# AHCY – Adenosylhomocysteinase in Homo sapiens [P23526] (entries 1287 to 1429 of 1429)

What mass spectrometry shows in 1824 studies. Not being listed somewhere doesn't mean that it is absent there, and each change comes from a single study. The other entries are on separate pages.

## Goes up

* human macrophages cultured on type I collagen; M2a vs M1 polarization, both in 2D culture: 2-fold (n=2)
* extracellular vesicles secreted by human MOLM-14 acute myeloid leukemia cells; 100 nM crenolanib vs DMSO control: 1.3-fold (n=3)
* primary human monocyte-derived macrophages differentiated in vitro from blood CD14+ monocytes; M2a (M-CSF, then IL-4 and IL-13) vs M1 (GM-CSF, then LPS and IFN-γ): 3.1-fold (n=4)
* primary human myotubes differentiated in culture from skeletal muscle myoblasts in serum-free medium; day 10 vs day 1 of differentiation, with IGF1: 1.7-fold (n=4)
* human erythrocytes isolated from peripheral blood vs human circulating reticulocytes isolated from peripheral blood; erythrocytes vs circulating reticulocytes: 2.2-fold (n=4)
* human RPE1 cells arrested in G1 with palbociclib; palbociclib alone (enlarged) vs palbociclib plus Torin1 for 6 days: 1.6-fold (n=3)
* human RPE1 cells arrested in G1 with palbociclib; enlarged cells vs contact-inhibited cells, both in palbociclib for 6 days: 1.3-fold (n=3)
* skin biopsies of human volunteers and psoriasis patients; psoriatic lesional skin vs healthy skin: 2.4-fold (n=5)
* full-thickness skin biopsies from leg wounds of healthy older adults; 7 days after wounding vs 1 day after wounding: 1.4-fold (n=14)
* postoperative abdominal drain fluid from patients after pancreatic surgery; postoperative leakage vs no leakage, day 3 after surgery: 1.5-fold (n=14)
* post-mortem middle temporal lobe grey matter from human donors; early-onset Alzheimer's disease vs age-matched cognitively unimpaired younger controls: 1.7-fold (n=11)
* human TIG-3 diploid fibroblasts; hTERT and SV40 T antigen immortalized vs wild type: 1.5-fold (n=4)
* tissue-engineered human veins; reconditioning with whole blood vs decellularized: 3.2-fold (n=15)

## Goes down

* human acute myeloid leukaemia cells; TGS1 knockdown vs control shRNA: 2.1-fold (n=3)
* sorted CD14++CD16- classical blood monocytes of adults; ARDS vs healthy control: 1.5-fold (n=4)
* human bone marrow reticulocytes vs human circulating reticulocytes isolated from peripheral blood; bone marrow (immature) reticulocytes vs circulating reticulocytes: 3.2-fold (n=4)
* 10-week cortical organoids differentiated from human induced pluripotent stem cells vs human induced pluripotent stem cells (UCLiOO017-A-1 line); cortical organoids (BrainPhys medium) vs undifferentiated iPSCs: 1.6-fold (n=3)
* human neocortex-derived neuroepithelial stem cell cultures; 120 days of differentiation vs undifferentiated stem cells: 1.6-fold (n=2)
* embryoid bodies differentiated from human hi12 iPSCs vs human hi12 induced pluripotent stem cells; embryoid bodies vs iPSCs: 1.3-fold (n=3)
* embryoid bodies differentiated from human HS980 embryonic stem cells vs human HS980 embryonic stem cells; embryoid body differentiation vs undifferentiated stem cells: 1.4-fold (n=3)
* human HEK293 cells; MRPS27 knockout vs wild type: 1.6-fold (n=4)
* human HEK293 cells; ATP5F1B knockout vs wild type: 1.9-fold (n=3)
* human HEK293T cells; chronic heat stress 39 °C for 4 days vs 37 °C, wild type: 1.6-fold (n=3)
* human HEK293T cells; cPDS vs untreated: 1.6-fold (n=5)
* CD34-positive hematopoietic stem cells from mobilized peripheral blood of healthy donors, expanded in vitro; 14 days on 2D polystyrene vs day 0: 2.1-fold (n=4)
* hepatic progenitor cells (day 9 of differentiation) derived from human embryonic stem cells; HNF4A DNA-binding domain deletion vs wild type, at day 9: 1.5-fold (n=4)
* human Huh7 hepatoma cells; MERS-CoV infection (24 h) vs mock: 1.3-fold (n=3)
* human hiPSC-derived Ngn2-induced neurons vs human hiPSCs; Ngn2-induced neurons (18 days) vs hiPSCs: 2.3-fold (n=2)
* H9 human embryonic stem cells differentiating into induced neurons by NGN2 induction; day 4 vs day 0 of neuronal differentiation: 1.5-fold (n=2)
* H9 human embryonic stem cells differentiating into induced neurons by NGN2 induction; day 6 vs day 0 of neuronal differentiation: 1.7-fold (n=2)
* H9 human embryonic stem cells differentiating into induced neurons by NGN2 induction; day 8 vs day 0 of neuronal differentiation: 1.5-fold (n=2)
* H9 human embryonic stem cells differentiating into induced neurons by NGN2 induction; day 10 vs day 0 of neuronal differentiation: 1.6-fold (n=2)
* H9 human embryonic stem cells differentiating into induced neurons by NGN2 induction; day 12 vs day 0 of neuronal differentiation: 1.9-fold (n=2)
* human iPSC-derived NGN2-induced glial-free excitatory neurons (igNeurons) differentiated from iPSCs; 9 days of differentiation vs undifferentiated iPSCs: 2-fold (n=3)
* human iPSC-derived NGN2-induced glial-free excitatory neurons (igNeurons) differentiated from iPSCs; day 40 neurons vs undifferentiated iPSCs: 3.9-fold (n=3)
* human KOLF2.1J iPSCs differentiated into neurons in culture; day 7 of neuronal differentiation vs undifferentiated iPSCs: 1.9-fold (n=5)
* human KOLF2.1J iPSCs differentiated into neurons in culture; day 10 of neuronal differentiation vs undifferentiated iPSCs: 1.9-fold (n=5)
* human KOLF2.1J iPSCs differentiated into neurons in culture; day 14 of neuronal differentiation vs undifferentiated iPSCs: 2-fold (n=5)
* human KOLF2.1J iPSCs differentiated into neurons in culture; day 21 of neuronal differentiation vs undifferentiated iPSCs: 1.9-fold (n=5)
* human KOLF2.1J iPSCs differentiated into neurons in culture; day 28 of neuronal differentiation vs undifferentiated iPSCs: 1.5-fold (n=5)
* human Ff-I01 iPSCs differentiated into hepatocyte-like cells in 2D culture; day 4 of differentiation vs day 0 iPSCs: 1.5-fold (n=2)
* human Ff-I01 iPSCs differentiated into hepatocyte-like cells in 2D culture; day 7 of differentiation vs day 0 iPSCs: 3.4-fold (n=3)
* human Ff-I01 iPSCs differentiated into hepatocyte-like cells in 2D culture; day 9 of differentiation vs day 0 iPSCs: 2.5-fold (n=3)
* human Ff-I01 iPSCs differentiated into hepatocyte-like cells in 2D culture; day 11 of differentiation vs day 0 iPSCs: 2.7-fold (n=3); this study has 3 more such comparisons
* human K562 cells with SNORD127 gene inactivated; PMA vs untreated, in SNORD127-inactivated cells: 1.7-fold (n=3)
* adjacent non-tumour kidney tissue from patients with chromophobe renal cell carcinoma; chromophobe renal cell carcinoma tumour vs adjacent healthy kidney tissue: 2.8-fold (n=10)
* immune cell-depleted cell pellets (tumor, hepatocyte and stromal cells) from liver tissue of patients with hepatocellular carcinoma; hepatocellular carcinoma tumor vs adjacent non-tumorous liver: 1.9-fold (n=29)
* RIPA-soluble protein fraction of human liver tissue; severe alcohol-related hepatitis vs healthy liver: 1.9-fold (n=11)
* human LUHMES cells differentiated towards neurons in culture; day 15 of differentiation vs day 0, wild type: 1.9-fold (n=3)
* human MCF10A cells; TGF-β1 (10 days) vs untreated: 1.4-fold (n=2)
* human MCF7 breast cancer cells; long-term estrogen-deprived (LTED) cells in their own estrogen-free medium vs parental cells in normal medium: 1.6-fold (n=3)
* WHO grade I meningioma tumour tissue from patients; formalin-fixed paraffin-embedded vs fresh frozen preservation: 1.5-fold (n=8)
* human MHH-ES-1 Ewing sarcoma cells with doxycycline-inducible EWSR1-FLI1 shRNA; doxycycline-induced EWSR1-FLI1 knockdown vs untreated: 1.6-fold (n=3)
* in vitro polarized macrophages derived from blood monocytes of healthy donors; M1 polarization (LPS + IFN-gamma) vs M2 polarization (IL-4 + IL-13): 2.7-fold (n=3)
* neural progenitor cells differentiated from human induced pluripotent stem cells vs human induced pluripotent stem cells; neural progenitor cells vs pluripotent stem cells: 1.6-fold (n=6)
* human PaTu-8902 pancreatic cancer cells; 500 nM brequinar (7 days) vs DMSO: 1.5-fold (n=3)
* erythrocyte membrane vesicles from human donor erythrocytes, purified by ultracentrifugation on a citrate cushion; blood frozen at -80 °C for 21 days vs fresh, ultracentrifuged vesicles: 19-fold (n=3)
* human SH-SY5Y neuroblastoma cells; retinoic acid in 10% FBS for 6 days vs undifferentiated: 1.6-fold (n=3)
* human SH-SY5Y neuroblastoma cells; retinoic acid then retinoic acid plus TPA in 10% FBS for 6 days vs undifferentiated: 1.7-fold (n=3)
* patient-derived SU-DIPGXIII diffuse midline glioma cells; FB23-2 (8 µM, 24 h) vs DMSO: 1.5-fold (n=3)
* human SW620 colorectal cancer cells; oxaliplatin vs untreated, both with scramble siRNA: 1.8-fold (n=3)
* human SW620 colorectal cancer cells; oxaliplatin vs untreated, both with OGT knockdown: 1.7-fold (n=3)
* culture supernatant of human THP-1 cells; TNF plus cycloheximide (24 h) vs before treatment: 2.1-fold (n=4)

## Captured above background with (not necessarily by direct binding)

* anti-V5 pull-downs from human A549 cells expressing doxycycline-induced V5-tagged proteins; V5-MX2 pull-down vs V5-EGFP pull-down, both after IFNα: quantified only in MX2 IFN (n=3)
* human cerebrospinal fluid peptides in the flow-through of mixed-mode anion exchange glycopeptide enrichment; nanoparticle set B enrichment vs no nanoparticles: 4.4-fold (n=2)
* BioID proximity-labeling pull-downs from human Flp-In T-REx 293 cells; BirA-ADAR1 p110 EAA mutant vs BirA-GFP, untreated: quantified only in p110 EAA untreated (n=3)
* BioID proximity-labeling pull-downs from human Flp-In T-REx 293 cells; BirA-ADAR1 p110 EAA mutant vs BirA-GFP, both interferon alpha 2a treated: quantified only in p110 EAA IFN (n=3)
* streptavidin pull-downs of biotinylated nuclear proteins from human HCT116 cells; RBM42-APEX2 pull-down vs parental control without APEX2, untreated: 42-fold (n=3)
* streptavidin pull-downs of biotinylated nuclear proteins from human HCT116 cells; RBM42-APEX2 pull-down vs parental control without APEX2, both etoposide-treated: 50-fold (n=3)
* BirA*-FLAG bait BioID streptavidin pull-downs from human Flp-In T-REx 293 cells; Kir2.1 wild-type BioID vs transmembrane control BioID: 5.1-fold (n=3)
* Strep-Tactin pull-downs from human HEK293 Flp-In T-REx cells stably expressing Strep-HA tagged bait proteins; PP1alpha pull-down vs GFP alone: 6-fold (n=3)
* streptavidin pull-downs of biotinylated proteins from human HEK293 DPP9 knockout Flp-In T-REx cells; HA-miniTurboID-DPP9 S730A pull-down vs cells without bait, both with thapsigargin: 7.3-fold (n=2)
* anti-HA pull-downs from human HEK293 cells; CPOX-HA pull-down vs mock: 2.3-fold (n=4)
* streptavidin pull-downs from human HEK293T cell lysate; Ap3A photoaffinity probe with UV vs beads only: 11-fold (n=3)
* streptavidin pull-downs from human HEK293T cell lysate; Ap3A photoaffinity probe vs control compound con-1: 8.2-fold (n=3)
* streptavidin pull-downs from human HEK293T cell lysate; Ap3A photoaffinity probe with UV vs without UV: 12-fold (n=3)
* anti-GFP pull-downs from human HEK293T cells transiently expressing GFP-fusion proteins; GFP-TRIB2 pull-down vs GFP alone: 4.1-fold (n=3)
* streptavidin pull-downs from human HEK293T cells expressing TurboID, treated with biotin; TurboID-FOXQ1 pull-down vs TurboID alone: 9.1-fold (n=4)
* anti-FLAG pull-downs from human HEK293T cells transfected with FLAG-tagged YARS1 vs anti-FLAG pull-downs from human HEK293T cells transfected with FLAG tag only; FLAG-YARS1 pull-down vs FLAG tag alone: 14-fold (n=3)
* anti-HA pull-downs from FBXO31-knockout human HEK293T cells expressing HA-FBXO31(ΔF-box, D334N) vs FBXO31-knockout human HEK293T cells without HA-tagged bait, anti-HA pull-downs; HA-FBXO31(ΔF-box, D334N) pull-down vs no-bait control, untreated cells: 8.7-fold (n=3)
* anti-HA pull-downs from human HEK293T AIFM1 knockout cells; AIFM1-HA pull-down vs mock: 7.6-fold (n=4)
* Strep-Tactin pull-downs from human HEK293T cells; AKAP2 pull-down vs empty vector pull-down: 3.7-fold (n=3)
* anti-GFP pull-downs from human HEK293T cells transfected with GFP constructs; BBS4-GFP pull-down vs GFP alone: quantified only in BBS4 bait (n=4)
* anti-GFP pull-downs from human HEK293T cells transfected with GFP constructs; BBS6-GFP pull-down vs GFP alone: quantified only in BBS6 bait (n=4)
* WEL028 probe streptavidin pull-downs from human HL-60 cells differentiated towards macrophages with PMA (16 nM, 48 h); WEL028 (1 µM, 48 h) probe pull-down vs DMSO vehicle, FES S700C knock-in: 3.1-fold (n=3)
* immunoprecipitates from human induced pluripotent stem cells; anti-FUS IP vs anti-Flag control IP, wild-type, arsenite-stressed: quantified only in WT arsenite FUS IP (n=3)
* streptavidin pull-downs of biotinylated proteins from human Jurkat T cells; Kv1.3-TurboID fusion pull-down vs non-TurboID control pull-down: 2-fold (n=3)
* BAR pull-downs from human MCF7 cells; ERα BAR vs no-primary-antibody control: 3.5-fold (n=3)
* streptavidin pull-downs from human cells with doxycycline-induced NRAS Q61R expression after 14 days of senescence induction; 673A-Ald probe pull-down vs DMSO no-probe control: 2.7-fold (n=4)
* KMT2A-rearranged B-cell precursor acute lymphoblastic leukemia patient-derived xenograft cells isolated from spleens of NSG mice; surface biotinylation pull-down vs non-biotinylated control: quantified only in Biotinylated (n=11)
* anti-Strep pull-downs from KSHV-infected human TREx-BCBL1-RTA cells expressing strep-tagged proteins; vIRF1 AAA mutant pull-down vs GFP pull-down: quantified only in vIRF1 AAA (n=2)
* anti-GFP pull-downs from human U2OS cells; GFP-VPS4a pull-down vs GFP control pull-down: 6.8-fold (n=3)
* streptavidin pull-downs of biotin-phenol-labeled proteins from human UW228 medulloblastoma cells expressing FRS2 fusions; FRS2-APEX2 pull-down vs FRS2-mNeonGreen no-APEX control, in serum-free medium: 2.1-fold (n=3)

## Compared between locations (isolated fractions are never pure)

* Homo sapiens; embryonal carcinoma cells vs foreskin fibroblasts: 3.2-fold higher (n=3)
* Homo sapiens A549 cells; late vs early endosomes, infected without amphotericin B: 2.3-fold higher (n=3)
* Homo sapiens ascites; EV-rich SEC fraction vs bulk protein SEC fraction: 3.4-fold higher (n=12)
* extracellular vesicles isolated by density gradient from postmortem brain tissue of individuals with Alzheimer's disease; density fraction 4 (endo-lysosomal-enriched EVs) vs fraction 1 (plasma membrane-enriched EVs): 2.2-fold lower (n=8)
* extracellular vesicles isolated by density gradient from postmortem brain tissue of individuals with Alzheimer's disease; density fraction 8 vs fraction 1: 3.3-fold lower (n=5)
* Homo sapiens; cancer-associated fibroblasts vs cancer cell lines: 2.3-fold lower (n=3)
* FACS-sorted T cell populations from peripheral blood of healthy adult volunteers; MAIT cells vs non-MAIT CD3+ T cells: 1.7-fold lower (n=3)
* FACS-sorted T cell populations from peripheral blood of healthy adult volunteers; MAIT cells vs non-MAIT CD8+ T cells: 2.2-fold lower (n=3)
* Homo sapiens CD4+ T cells; nucleus vs cytosol, resting cells: 3.4-fold lower (n=3)
* Homo sapiens CD4+ T cells; membrane/organelle fraction vs cytosol, resting cells: 2.5-fold lower (n=3)
* Homo sapiens; artery vs adjacent parenchyma, non-demented control: 1.8-fold higher (n=4)
* Homo sapiens cultured cells; nucleus vs cytoplasm in mock-infected cells: 6.5-fold lower (n=4)
* conditioned medium of human DiFi colorectal cancer cells grown in a 3D hollow-fiber bioreactor; non-vesicular fraction vs small EVs: 9-fold lower (n=4)
* Homo sapiens; embryonic stem cells vs foreskin fibroblasts: 2.7-fold higher (n=3)
* laser-microdissected epithelial cells from human fallopian tube lesions and high-grade serous carcinoma; FOXJ1-positive vs FOXJ1-negative epithelium: 1.9-fold lower (n=25)
* Homo sapiens; fibroblasts vs embryonic stem cells: 3.9-fold lower (n=3)
* Homo sapiens; fibroblasts vs iPSCs: 2.1-fold lower (n=3)
* Homo sapiens; foreskin fibroblasts vs H9 embryonic stem cells: 1.6-fold lower (n=3)
* Homo sapiens; foreskin fibroblasts vs HS980 embryonic stem cells: 1.7-fold lower (n=3)
* Homo sapiens foreskin fibroblasts; nuclear vs cytoplasmic fraction, mock-infected: 6.8-fold lower (n=3)
* Homo sapiens; tumor cell regions vs cancer-associated fibroblast regions: 2.2-fold higher (n=3)
* Homo sapiens; HCT116 vs HCT15 cells, both with BSA vehicle: 2.7-fold higher (n=6)
* Homo sapiens HEK293F cells; nuclear fraction vs cytoplasmic fraction: 5.9-fold lower (n=4)
* Homo sapiens; hepatic stellate cells vs hepatocytes: 4.2-fold lower (n=3)
* Homo sapiens; HepG2 cells vs PH5CH hepatocytes: 2.3-fold higher (n=3)
* Homo sapiens; Huh-7 Lunet hepatoma cells vs HEK293 cells: 1.7-fold higher (n=4)
* Homo sapiens; HUVECs vs iPSCs: 1.6-fold lower (n=3)
* Homo sapiens; KURAMOCHI vs OVSAHO cells: 1.7-fold lower (n=6)
* Homo sapiens; KURAMOCHI vs CAOV3 cells: 2.4-fold higher (n=6)
* Homo sapiens; liver sinusoidal endothelial cells vs hepatocytes: 2.8-fold lower (n=3)
* Homo sapiens extracellular vesicles; MDA-MB-231 exosomes vs MCF7 exosomes: 3.9-fold higher (n=4)
* extracellular vesicles from human MDA-MB-231 breast cancer cells; MoVes vs small EVs: 1.6-fold lower (n=3)
* Homo sapiens extracellular vesicles; MDA-MB-453 exosomes vs MCF7 exosomes: 5.4-fold higher (n=4)
* human neural stem cells; nucleus vs whole cell input: 4-fold lower (n=4)
* human neural stem cells; nucleus vs cytosol: 5-fold lower (n=4)
* Homo sapiens; hSYN1::dTomato+ neurons vs SOX2::EGFP+ progenitors at day 60: 1.4-fold lower (n=3)
* Homo sapiens; hSYN1::dTomato+ neurons vs SOX2::EGFP+ progenitors at day 90: 1.4-fold lower (n=3)
* Homo sapiens; PC3 vs 22RV1 cells, both vehicle controls in full medium: 3-fold higher (n=2)
* Homo sapiens prefrontal cortex; large EVs vs small EVs, both from non-demented controls: 9.5-fold higher (n=3, technical repeats)
* Homo sapiens; red blood cells vs dermal interstitial fluid: 7.5-fold higher (n=5)
* Homo sapiens; RKO cells vs iPSCs: 1.7-fold lower (n=3)
* Homo sapiens; SCC-25 cells vs HSC-6 cells: 2.7-fold lower (n=3)
* Homo sapiens; tumor cell compartment vs stroma compartment, primary tumor: 4.1-fold higher (n=12)
* human SW620 colorectal cancer cells; small extracellular vesicles vs cell lysate: 1.6-fold lower (n=3)
* Homo sapiens trophectoderm stem cells; extruded nanovesicles vs whole cell lysate: 14-fold lower (n=5)
* laser-microdissected formalin-fixed post-mortem human brain tissue; white matter vs cortex in control brain: 1.7-fold higher (n=3)

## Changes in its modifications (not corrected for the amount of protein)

* K405 acetylation (P23526): human HAP1 cells; HDAC3 knockout with catalytically inactive HDAC3 vs wild type: 1.5-fold lower (n=3)
* S183 phosphorylation (P23526): human ML-1 cells; 10% serum (10 min) vs untreated: 3.2-fold higher (n=4)
* Y193 tyrosine phosphorylation (P23526): human DOHH2 B-cell lymphoma cells; CSK inhibitor (120 min) vs DMSO: 1.5-fold higher (n=3)
* Y193 tyrosine phosphorylation (P23526): human TMD8 B-cell lymphoma cells; CSK inhibitor (120 min) vs DMSO: 6.4-fold higher (n=3)